**Eif2s3 protein-synthesizing GTPase, Cricetulus griseus**

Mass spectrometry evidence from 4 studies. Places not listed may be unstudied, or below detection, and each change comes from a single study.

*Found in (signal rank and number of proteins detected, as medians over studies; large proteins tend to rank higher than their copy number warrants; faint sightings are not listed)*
CHO-K1GS cells; #160 of 4700 (1 study)
CHO-K1 cells; #230 of 4400 (3 studies, 170 to 270)

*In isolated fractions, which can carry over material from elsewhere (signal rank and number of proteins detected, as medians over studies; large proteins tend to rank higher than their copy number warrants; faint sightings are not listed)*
CHO cells, culture medium; #310 of 1400 (1 study)